UTP4 (U3 small nucleolar RNA-associated protein 4) in Saccharomyces cerevisiae [Q06679]

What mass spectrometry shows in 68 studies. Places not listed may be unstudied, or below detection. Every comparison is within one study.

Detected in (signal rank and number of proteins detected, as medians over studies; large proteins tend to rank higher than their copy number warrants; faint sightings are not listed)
- cultured cells — #1200 of 3400 (64 studies, middle half 950 to 1500)

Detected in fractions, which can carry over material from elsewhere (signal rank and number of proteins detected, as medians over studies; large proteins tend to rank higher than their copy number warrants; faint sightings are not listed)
- cultured cells, chromatin — #130 of 4300 (2 studies, 110 to 160)
- cultured cells, 24,000 g pellet — #160 of 3400 (1 study)
- cultured cells, 12,000 g pellet — #170 of 3600 (1 study)
- cultured cells, 78,000 g pellet — #170 of 2800 (1 study)
- cultured cells, nucleus — #200 of 3400 (1 study)
- cultured cells, 6,000 g pellet — #260 of 4000 (1 study)
- cultured cells, pellet fraction (high molecular weight complexes) — #130 of 830 (1 study)
- cultured cells, 1,000 g pellet — #400 of 3900 (1 study)
- cultured cells, 3,000 g pellet — #470 of 3900 (1 study)
- cultured cells, ribosomes — #350 of 1900 (1 study)
- cultured cells, crude membranes — #560 of 3500 (1 study)
- cultured cells, insoluble fraction — #540 of 3000 (2 studies, 340 to 740)
- cultured cells, cytosol — #680 of 2600 (1 study)
- cultured cells, soluble fraction — #690 of 2700 (1 study)

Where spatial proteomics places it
- nucleus — yeast cells

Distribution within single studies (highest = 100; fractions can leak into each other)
- fractions of cultured cells: crude membranes 100, whole 54, ER membranes, Rtn1 immunoisolation 51, carbonate-washed membranes 8
- fractions of cultured cells: 24,000 g pellet 100, 78,000 g pellet 92, 12,000 g pellet 76, 6,000 g pellet 54, down to cytosol 13

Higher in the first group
- 2 h recovery vs YPE growth, wild type, in Saccharomyces cerevisiae cells: 1.8-fold (n=3)

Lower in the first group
- tunicamycin (4 h) vs untreated, in wild-type Saccharomyces cerevisiae cells grown in SCD medium: 2-fold (n=4)
- tunicamycin (4 h) vs untreated, in rpn4 deletion cells, in wild-type Saccharomyces cerevisiae cells grown in SCD medium: 1.8-fold (n=4)
- 37 °C for 30 min then recovery at 25 °C vs 25 °C, in soluble fraction of Saccharomyces cerevisiae cultures: 1.8-fold (n=3)
- Zeocin vs untreated, in wild-type cells, in chromatin fraction of alpha-factor G1-arrested Saccharomyces cerevisiae cells: 2.5-fold (n=3)
- Hsf1 depletion with Msn2/Msn4 deletion vs wild type, at 42 °C for 60 min, in Saccharomyces cerevisiae cells: 1.7-fold (n=3)
- 42 °C for 30 min vs 25 °C, Hsf1-depleted Msn2/4-deleted cells, in Saccharomyces cerevisiae anchor-away strain cells: 1.8-fold (n=3)
- desiccated and rehydrated soluble fraction vs total lysate, in clarified lysate of Saccharomyces cerevisiae BY4742 cells from log-phase culture: 2.2-fold (n=3)
- 2 ug/ml tunicamycin (3 h) vs untreated, in whole-cell homogenate of Saccharomyces cerevisiae (strain SSY122) cells grown in SCD medium: 1.7-fold (n=3)

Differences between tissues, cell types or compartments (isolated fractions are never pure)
- pellet vs supernatant fraction, unstressed, in high-speed sedimentation fractions of cross-linked lysate of Saccharomyces cerevisiae cells expressing Myc-tagged Tpk3: 38-fold higher (n=3)
- Elo3-isolated ER membranes vs whole cell lysate, in Saccharomyces cerevisiae cells expressing Elo3 bait grown in SCD complete medium: 4.7-fold lower (n=3)
- Rtn1-isolated ER membranes vs whole cell lysate, in Saccharomyces cerevisiae cells expressing Rtn1 bait grown in SCD complete medium: 5.2-fold lower (n=3)